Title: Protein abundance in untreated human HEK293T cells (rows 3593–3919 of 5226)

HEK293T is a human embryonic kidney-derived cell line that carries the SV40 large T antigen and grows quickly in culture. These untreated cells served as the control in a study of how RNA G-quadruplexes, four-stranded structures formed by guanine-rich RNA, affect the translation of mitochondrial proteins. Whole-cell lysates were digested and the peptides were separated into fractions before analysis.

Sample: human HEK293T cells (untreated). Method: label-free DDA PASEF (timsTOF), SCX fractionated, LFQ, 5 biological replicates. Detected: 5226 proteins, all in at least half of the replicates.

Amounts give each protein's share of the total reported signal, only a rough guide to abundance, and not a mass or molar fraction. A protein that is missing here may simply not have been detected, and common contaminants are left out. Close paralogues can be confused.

* QSER1 | 20 ppm
* MICU1 | 20 ppm
* NDUFA4 | 20 ppm
* DYNLT1 | 20 ppm
* MED23 | 20 ppm
* RBM45 | 20 ppm
* SERPINB1 | 20 ppm
* YEATS2 | 20 ppm
* GPR180 | 20 ppm
* SARM1 | 20 ppm
* RAB12 | 20 ppm
* ZC3H7B | 20 ppm
* KAT5 | 20 ppm
* PFDN6 | 20 ppm
* SLC35E1 | 20 ppm
* FDXR | 20 ppm
* SHPK | 20 ppm
* STEAP3 | 20 ppm
* PCCA | 20 ppm
* PDCD2 | 20 ppm
* ZCCHC3 | 20 ppm
* SHCBP1 | 20 ppm
* WASHC4 | 20 ppm
* ISG20L2 | 20 ppm
* TOPBP1 | 20 ppm
* MPDZ | 20 ppm
* ZNF574 | 20 ppm
* FAM184B | 20 ppm
* PTCD1 | 20 ppm
* SP2 | 20 ppm
* CNOT9 | 20 ppm
* MAPK14 | 20 ppm
* COG5 | 20 ppm
* USF1 | 20 ppm
* PTAR1 | 20 ppm
* GSTCD | 20 ppm
* GATB | 20 ppm
* AKAP11 | 20 ppm
* ACP2 | 20 ppm
* MRPL53 | 20 ppm
* PMF1 | 20 ppm
* DVL2 | 20 ppm
* ARID1B | 20 ppm
* DHX40 | 20 ppm
* NDUFAF7 | 20 ppm
* SELENOF | 20 ppm
* MPP2 | 20 ppm
* NDUFS6 | 20 ppm
* SDHC | 20 ppm
* TOR3A | 20 ppm
* HIP1R | 20 ppm
* KNTC1 | 20 ppm
* TBC1D24 | 20 ppm
* NOB1 | 20 ppm
* ERC1 | 20 ppm
* TMA16 | 20 ppm
* HIP1 | 20 ppm
* CARS2 | 20 ppm
* GPALPP1 | 20 ppm
* CD55 | 20 ppm
* ZNF217 | 20 ppm
* PLD3 | 20 ppm
* UBR1 | 20 ppm
* CAB39 | 20 ppm
* MIER1 | 20 ppm
* UBP1 | 20 ppm
* GCLM | 20 ppm
* ARHGEF1 | 20 ppm
* PCDH9 | 20 ppm
* GCDH | 20 ppm
* ZFP64 | 19 ppm
* BDH2 | 19 ppm
* EIPR1 | 19 ppm
* HELZ | 19 ppm
* CCDC88A | 19 ppm
* RAPGEF6 | 19 ppm
* NF2 | 19 ppm
* DNAJC19 | 19 ppm
* STAM | 19 ppm
* GBA1 | 19 ppm
* ARL15 | 19 ppm
* AGAP3 | 19 ppm
* TPP1 | 19 ppm
* SDAD1 | 19 ppm
* TAF4 | 19 ppm
* NIPSNAP2 | 19 ppm
* INTS11 | 19 ppm
* CHTF18 | 19 ppm
* RBSN | 19 ppm
* POC1A | 19 ppm
* TADA3 | 19 ppm
* CCDC86 | 19 ppm
* QTRT2 | 19 ppm
* MAP7D3 | 19 ppm
* SLC30A1 | 19 ppm
* WDR89 | 19 ppm
* SLC20A1 | 19 ppm
* TMEM201 | 19 ppm
* CLYBL | 19 ppm
* STIM1 | 19 ppm
* CLSPN | 19 ppm
* L2HGDH | 19 ppm
* USP11 | 19 ppm
* TTL | 19 ppm
* ARRB2 | 19 ppm
* HOXB9 | 19 ppm
* DLGAP5 | 19 ppm
* ZFC3H1 | 19 ppm
* DPP9 | 19 ppm
* QSOX2 | 19 ppm
* YIPF5 | 19 ppm
* ITPR2 | 19 ppm
* GSE1 | 19 ppm
* TRIOBP | 19 ppm
* COPS7A | 19 ppm
* MAP2K1 | 19 ppm
* ZZZ3 | 19 ppm
* RAB24 | 19 ppm
* DENND4C | 19 ppm
* PRKAR2B | 19 ppm
* SCYL3 | 19 ppm
* CLIP1 | 19 ppm
* ARAF | 19 ppm
* KDM2A | 19 ppm
* USP36 | 19 ppm
* ZNF318 | 19 ppm
* MPP1 | 19 ppm
* NOMO1 | 19 ppm
* RTN1 | 19 ppm
* ZNF277 | 19 ppm
* CABIN1 | 19 ppm
* NOTCH2 | 19 ppm
* METTL1 | 19 ppm
* SLC1A3 | 19 ppm
* TMUB1 | 19 ppm
* GNA11 | 19 ppm
* MVB12A | 19 ppm
* ANAPC2 | 19 ppm
* SCARB1 | 19 ppm
* POLR3E | 19 ppm
* PTPN13 | 19 ppm
* NMNAT1 | 19 ppm
* C5orf22 | 19 ppm
* GGA3 | 19 ppm
* PDE4DIP | 19 ppm
* SMAP1 | 18 ppm
* DDX11/DDX11L8 | 18 ppm
* AAMDC | 18 ppm
* CHD2 | 18 ppm
* DCP1B | 18 ppm
* LCMT1 | 18 ppm
* MED24 | 18 ppm
* SNAP47 | 18 ppm
* JUN | 18 ppm
* CDK13 | 18 ppm
* HDAC8 | 18 ppm
* ARHGAP5 | 18 ppm
* MMS19 | 18 ppm
* MTF2 | 18 ppm
* SLC2A1 | 18 ppm
* CHCHD4 | 18 ppm
* IAH1 | 18 ppm
* ELL | 18 ppm
* NCBP2 | 18 ppm
* PTBP3 | 18 ppm
* AFF4 | 18 ppm
* SCPEP1 | 18 ppm
* DHODH | 18 ppm
* DICER1 | 18 ppm
* SEPTIN8 | 18 ppm
* SEC14L1 | 18 ppm
* MSTO1 | 18 ppm
* SEL1L | 18 ppm
* EBF3/EBF1 | 18 ppm
* CRLF3 | 18 ppm
* DNTTIP1 | 18 ppm
* HAUS8 | 18 ppm
* ISCA1 | 18 ppm
* PPP1R9B | 18 ppm
* ZNF330 | 18 ppm
* RPUSD3 | 18 ppm
* CEP250 | 18 ppm
* GINM1 | 18 ppm
* TSC2 | 18 ppm
* BRD7 | 18 ppm
* SLC39A14 | 18 ppm
* CDIPT | 18 ppm
* NEK7 | 18 ppm
* COMMD4 | 18 ppm
* MTA3 | 18 ppm
* MNAT1 | 18 ppm
* GDPD1 | 18 ppm
* SNRNP27 | 18 ppm
* ZNG1B/ZNG1C/ZNG1E/… | 18 ppm
* PPM1B | 18 ppm
* RPTOR | 18 ppm
* PMVK | 18 ppm
* NDUFA6 | 18 ppm
* PPP1R9A | 18 ppm
* RAB4A | 18 ppm
* ABCF3 | 18 ppm
* ELOB | 18 ppm
* MIB1 | 18 ppm
* ATP6AP2 | 18 ppm
* VPS33A | 18 ppm
* CCDC25 | 18 ppm
* DDX19B | 18 ppm
* RFLNB | 18 ppm
* GTPBP10 | 18 ppm
* NFKB2 | 18 ppm
* PJA1 | 18 ppm
* WDR70 | 18 ppm
* MIDEAS | 18 ppm
* PIK3R2 | 18 ppm
* HMGN3 | 18 ppm
* TPD52 | 17 ppm
* ZNF281 | 17 ppm
* SLC12A9 | 17 ppm
* C15orf40 | 17 ppm
* PATZ1 | 17 ppm
* THG1L | 17 ppm
* MRPS11 | 17 ppm
* CTR9 | 17 ppm
* GRK6 | 17 ppm
* SHC1 | 17 ppm
* EI24 | 17 ppm
* CDC42EP1 | 17 ppm
* OXA1L | 17 ppm
* ASH2L | 17 ppm
* TFB2M | 17 ppm
* NBAS | 17 ppm
* SNX17 | 17 ppm
* MSI2 | 17 ppm
* SMPD4 | 17 ppm
* CNOT2 | 17 ppm
* HMGXB4 | 17 ppm
* MAGT1 | 17 ppm
* GCLC | 17 ppm
* ANO10 | 17 ppm
* FNTA | 17 ppm
* DPM3 | 17 ppm
* EPHA2 | 17 ppm
* MYL6B | 17 ppm
* WASHC5 | 17 ppm
* ILVBL | 17 ppm
* KIF20B | 17 ppm
* CHD8 | 17 ppm
* TRIO | 17 ppm
* POLRMT | 17 ppm
* TADA1 | 17 ppm
* JMJD6 | 17 ppm
* NELFCD | 17 ppm
* NEK4 | 17 ppm
* NIPA1 | 17 ppm
* TAF9B | 17 ppm
* CCDC93 | 17 ppm
* DHRS7B | 17 ppm
* PARD3 | 17 ppm
* PLXNB2 | 17 ppm
* MMGT1 | 17 ppm
* CEP290 | 17 ppm
* KDM5C | 17 ppm
* LYN | 17 ppm
* MLF2 | 17 ppm
* TRIM27 | 17 ppm
* FBXL18 | 17 ppm
* VPS13C | 17 ppm
* UNG | 17 ppm
* ADO | 17 ppm
* ADAM10 | 17 ppm
* LDAH | 17 ppm
* CBLL1 | 17 ppm
* IP6K1 | 17 ppm
* FBXO11 | 17 ppm
* BRSK2 | 17 ppm
* INF2 | 17 ppm
* ZNF384 | 17 ppm
* GPR89A/GPR89B | 17 ppm
* SNX9 | 17 ppm
* MCCC1 | 17 ppm
* LMAN2L | 17 ppm
* FOCAD | 17 ppm
* ATR | 17 ppm
* GATA6 | 17 ppm
* SBNO1 | 17 ppm
* ATF7 | 17 ppm
* PATL1 | 17 ppm
* SECISBP2 | 17 ppm
* MRPL33 | 17 ppm
* EPS8 | 17 ppm
* SDK2 | 17 ppm
* PAPOLG | 17 ppm
* ANK2 | 17 ppm
* RAP1A | 17 ppm
* RSPRY1 | 17 ppm
* MAU2 | 17 ppm
* ERG28 | 17 ppm
* TTI1 | 17 ppm
* USP33 | 17 ppm
* RLF | 17 ppm
* NCOA3 | 17 ppm
* SPATS2L | 17 ppm
* NCAPH2 | 17 ppm
* DERA | 17 ppm
* IFT56 | 17 ppm
* KIAA1671 | 16 ppm
* TGOLN2 | 16 ppm
* NUSAP1 | 16 ppm
* PRR12 | 16 ppm
* CTTNBP2NL | 16 ppm
* SKA3 | 16 ppm
* ACAD11 | 16 ppm
* PIGS | 16 ppm
* MPHOSPH6 | 16 ppm
* POLR3F | 16 ppm
* TTI2 | 16 ppm
* MORC2 | 16 ppm
* ATM | 16 ppm
* SLC4A2 | 16 ppm
* PNKP | 16 ppm
* CDKN2A | 16 ppm
* ARFGAP3 | 16 ppm
* COQ8A | 16 ppm
* EHBP1 | 16 ppm
* MVK | 16 ppm
* CDCA5 | 16 ppm
* SNUPN | 16 ppm